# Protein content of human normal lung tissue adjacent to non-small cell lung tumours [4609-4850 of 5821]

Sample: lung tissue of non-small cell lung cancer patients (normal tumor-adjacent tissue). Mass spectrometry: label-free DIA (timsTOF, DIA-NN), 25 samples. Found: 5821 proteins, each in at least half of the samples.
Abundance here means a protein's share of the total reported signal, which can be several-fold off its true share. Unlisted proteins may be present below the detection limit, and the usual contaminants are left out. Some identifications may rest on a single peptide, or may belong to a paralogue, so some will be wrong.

| gene | amount (ppm) | found in |
| --- | --- | --- |
| ATXN2 | 8.4 | 22/25 |
| WDR7 | 8.4 | 24/25 |
| BAIAP2L1 | 8.4 | 22/25 |
| NBN | 8.3 | 25/25 |
| CNOT2 | 8.3 | 24/25 |
| GPCPD1 | 8.3 | 25/25 |
| CLIP2 | 8.3 | 23/25 |
| PELO | 8.3 | 25/25 |
| AKT2 | 8.3 | 25/25 |
| KCMF1 | 8.3 | 24/25 |
| DNAJC2 | 8.3 | 21/25 |
| PTEN | 8.3 | 24/25 |
| ATPAF2 | 8.3 | 22/25 |
| PATL1 | 8.3 | 24/25 |
| KDM3B | 8.2 | 25/25 |
| OXR1 | 8.2 | 25/25 |
| ZFYVE16 | 8.2 | 21/25 |
| SFXN2 | 8.2 | 25/25 |
| SESTD1 | 8.2 | 22/25 |
| GBP4 | 8.2 | 25/25 |
| DPF2 | 8.2 | 20/25 |
| FRMD8 | 8.2 | 22/25 |
| PTGES | 8.2 | 16/25 |
| TRIM26 | 8.2 | 19/25 |
| HID1 | 8.2 | 24/25 |
| IL1RAP | 8.1 | 14/25 |
| NUP35 | 8.1 | 25/25 |
| TBC1D10A | 8.1 | 25/25 |
| PATJ | 8.1 | 20/25 |
| F13B | 8.1 | 20/25 |
| TIMM21 | 8.1 | 19/25 |
| INTS13 | 8.1 | 23/25 |
| RAB30 | 8.1 | 23/25 |
| CFD | 8.1 | 25/25 |
| KCTD14 | 8.1 | 21/25 |
| PRKAB1 | 8.1 | 25/25 |
| TRIM38 | 8.1 | 24/25 |
| SLC33A1 | 8 | 22/25 |
| AAMP | 8 | 25/25 |
| UBR1 | 8 | 25/25 |
| PLA2G15 | 8 | 21/25 |
| AGAP3 | 8 | 24/25 |
| SAMD9 | 8 | 25/25 |
| FHL5 | 8 | 20/25 |
| ABI2 | 8 | 22/25 |
| RETREG2 | 8 | 20/25 |
| GPM6A | 8 | 14/25 |
| WDR36 | 7.9 | 25/25 |
| ACSM3 | 7.9 | 22/25 |
| TIMM8B | 7.9 | 22/25 |
| BCL10 | 7.9 | 23/25 |
| SCFD2 | 7.9 | 25/25 |
| GDAP2 | 7.9 | 21/25 |
| DDX41 | 7.9 | 24/25 |
| CRISP3 | 7.9 | 24/25 |
| PTDSS2 | 7.9 | 19/25 |
| PXK | 7.9 | 17/25 |
| FITM2 | 7.9 | 19/25 |
| HPF1 | 7.9 | 24/25 |
| MSI2 | 7.9 | 23/25 |
| SPATS2L | 7.8 | 25/25 |
| CLASP2 | 7.8 | 25/25 |
| MTMR9 | 7.8 | 21/25 |
| EXOSC9 | 7.8 | 23/25 |
| SDSL | 7.8 | 22/25 |
| RPRD2 | 7.8 | 24/25 |
| BET1 | 7.8 | 23/25 |
| C16orf89 | 7.8 | 24/25 |
| BCCIP | 7.8 | 16/25 |
| GPR89A/GPR89B | 7.8 | 23/25 |
| IGLL1 | 7.8 | 17/25 |
| IGHV3-72 | 7.8 | 22/25 |
| POLR2H | 7.8 | 25/25 |
| NELFA | 7.8 | 25/25 |
| CEACAM8 | 7.8 | 19/25 |
| PTDSS1 | 7.8 | 24/25 |
| WDFY4 | 7.7 | 25/25 |
| PCMTD1 | 7.7 | 14/25 |
| PUM2 | 7.7 | 24/25 |
| UPF3B | 7.7 | 21/25 |
| MLF2 | 7.7 | 25/25 |
| SGTB | 7.7 | 25/25 |
| USP11 | 7.7 | 24/25 |
| RBKS | 7.7 | 18/25 |
| CCL21 | 7.7 | 23/25 |
| APOBEC3G | 7.7 | 24/25 |
| TUBB1 | 7.7 | 18/25 |
| MRPL20 | 7.7 | 23/25 |
| CDK6 | 7.7 | 24/25 |
| MZT2B | 7.7 | 25/25 |
| MRPS17 | 7.7 | 19/25 |
| COMMD8 | 7.7 | 19/25 |
| MGAT2 | 7.7 | 16/25 |
| PUS7 | 7.7 | 19/25 |
| SCRN3 | 7.7 | 25/25 |
| ITGA9 | 7.6 | 25/25 |
| RIN3 | 7.6 | 25/25 |
| DHRS11 | 7.6 | 22/25 |
| QRICH1 | 7.6 | 22/25 |
| INPP4A | 7.6 | 23/25 |
| OSBPL2 | 7.6 | 20/25 |
| MICAL2 | 7.6 | 24/25 |
| LLPH | 7.6 | 17/25 |
| C18orf32 | 7.6 | 22/25 |
| TRAPPC11 | 7.6 | 24/25 |
| WLS | 7.6 | 18/25 |
| CEBPZ | 7.6 | 24/25 |
| MRPL41 | 7.6 | 23/25 |
| FOCAD | 7.6 | 24/25 |
| PPIF | 7.6 | 19/25 |
| SIGIRR | 7.6 | 23/25 |
| GTF3C1 | 7.6 | 23/25 |
| CRABP2 | 7.6 | 15/25 |
| INTS1 | 7.6 | 21/25 |
| RMND1 | 7.5 | 22/25 |
| RASSF2 | 7.5 | 25/25 |
| MSH6 | 7.5 | 25/25 |
| NOP9 | 7.5 | 24/25 |
| UBE2F | 7.5 | 25/25 |
| SDF4 | 7.5 | 25/25 |
| DPCD | 7.5 | 21/25 |
| RNF114 | 7.5 | 24/25 |
| IRF2BP2 | 7.5 | 25/25 |
| USP8 | 7.5 | 22/25 |
| IL4I1 | 7.5 | 18/25 |
| PLCB2 | 7.5 | 25/25 |
| GBP5 | 7.5 | 18/25 |
| RWDD4 | 7.5 | 23/25 |
| DLG3 | 7.5 | 23/25 |
| RELCH | 7.5 | 25/25 |
| PPP4R2 | 7.5 | 25/25 |
| POGZ | 7.5 | 22/25 |
| EPN3/EPN1 | 7.5 | 23/25 |
| TTC19 | 7.5 | 20/25 |
| FRYL | 7.5 | 24/25 |
| CNOT7 | 7.5 | 19/25 |
| FUT8 | 7.5 | 21/25 |
| CIAO1 | 7.5 | 22/25 |
| TRIM2 | 7.5 | 24/25 |
| RDH10 | 7.4 | 20/25 |
| PDCD11 | 7.4 | 24/25 |
| C17orf75 | 7.4 | 22/25 |
| NOVA2 | 7.4 | 23/25 |
| DDX3Y | 7.4 | 16/25 |
| PGC | 7.4 | 14/25 |
| MLKL | 7.4 | 23/25 |
| PCM1 | 7.4 | 25/25 |
| ST6GAL1 | 7.4 | 19/25 |
| SIL1 | 7.4 | 17/25 |
| HYCC1 | 7.4 | 24/25 |
| DNASE1L1 | 7.4 | 14/25 |
| DIMT1 | 7.4 | 21/25 |
| MRPL3 | 7.3 | 18/25 |
| RBCK1 | 7.3 | 19/25 |
| INTS11 | 7.3 | 17/25 |
| TBC1D4 | 7.3 | 19/25 |
| ATRX | 7.3 | 24/25 |
| RBMS2 | 7.3 | 24/25 |
| MTFR1L | 7.3 | 25/25 |
| SPP2 | 7.3 | 22/25 |
| CNNM4 | 7.3 | 19/25 |
| NUBPL | 7.3 | 25/25 |
| ZNF598 | 7.3 | 22/25 |
| BMP2K | 7.3 | 21/25 |
| AQP5 | 7.3 | 21/25 |
| SH3BP4 | 7.3 | 16/25 |
| LYRM7 | 7.3 | 24/25 |
| FLRT3 | 7.3 | 23/25 |
| UAP1 | 7.2 | 23/25 |
| ZCCHC8 | 7.2 | 25/25 |
| WASH3P/WASH2P | 7.2 | 21/25 |
| CAPN7 | 7.2 | 25/25 |
| SMYD5 | 7.2 | 23/25 |
| UBE2A | 7.2 | 19/25 |
| LGALS4 | 7.2 | 14/25 |
| SMG9 | 7.2 | 21/25 |
| FAM83H | 7.2 | 24/25 |
| OTUD4 | 7.2 | 25/25 |
| TMC4 | 7.2 | 21/25 |
| PRKCG/PRKCA | 7.1 | 17/25 |
| RPF2 | 7.1 | 22/25 |
| MYCBP2 | 7.1 | 25/25 |
| SLCO2B1 | 7.1 | 23/25 |
| RAB6B | 7.1 | 20/25 |
| TMEM68 | 7.1 | 20/25 |
| PLAT | 7.1 | 22/25 |
| HSPA14 | 7.1 | 21/25 |
| SLC35A2 | 7.1 | 17/25 |
| UBAC2 | 7 | 21/25 |
| RBM28 | 7 | 22/25 |
| AKAP1 | 7 | 22/25 |
| TSC22D4 | 7 | 25/25 |
| INTS2 | 7 | 22/25 |
| GALNS | 7 | 25/25 |
| ADAMTSL4 | 7 | 21/25 |
| MPP7 | 7 | 22/25 |
| COX19 | 6.9 | 17/25 |
| HECTD1 | 6.9 | 24/25 |
| UQCC1 | 6.9 | 23/25 |
| INPP4B | 6.9 | 25/25 |
| IRF2BP1 | 6.9 | 25/25 |
| NUDT19 | 6.9 | 25/25 |
| SLC25A19 | 6.9 | 19/25 |
| ARHGEF11 | 6.9 | 16/25 |
| IPO8 | 6.9 | 22/25 |
| FDFT1 | 6.9 | 23/25 |
| BORCS7 | 6.9 | 16/25 |
| MRPL10 | 6.9 | 23/25 |
| HGFAC | 6.9 | 16/25 |
| PHKG2 | 6.9 | 25/25 |
| SEC14L2 | 6.9 | 19/25 |
| NKIRAS2 | 6.9 | 16/25 |
| SMAD2 | 6.8 | 21/25 |
| TEX10 | 6.8 | 25/25 |
| FAM20B | 6.8 | 24/25 |
| NUDT14 | 6.8 | 21/25 |
| CYP4B1 | 6.8 | 16/25 |
| MT2A | 6.8 | 25/25 |
| SELENOO | 6.8 | 25/25 |
| STX17 | 6.8 | 15/25 |
| B3GLCT | 6.8 | 22/25 |
| AHR | 6.8 | 24/25 |
| ARIH2 | 6.8 | 25/25 |
| CALHM5 | 6.8 | 17/25 |
| GRK5/GRK6 | 6.8 | 20/25 |
| VTI1A | 6.8 | 22/25 |
| SLC38A10 | 6.8 | 25/25 |
| DCAF1 | 6.8 | 25/25 |
| GZMK | 6.8 | 16/25 |
| MYD88 | 6.7 | 25/25 |
| CDC42EP4 | 6.7 | 25/25 |
| BUD31 | 6.7 | 18/25 |
| UQCC2 | 6.7 | 16/25 |
| FNDC3B | 6.7 | 24/25 |
| UCK2/UCK1 | 6.7 | 23/25 |
| LIMS2 | 6.7 | 20/25 |
| HSD17B7 | 6.7 | 16/25 |
| CAMLG | 6.7 | 20/25 |
| MT-CO3 | 6.7 | 25/25 |
| UXS1 | 6.7 | 25/25 |
| PAG1 | 6.7 | 25/25 |
| COQ7 | 6.7 | 16/25 |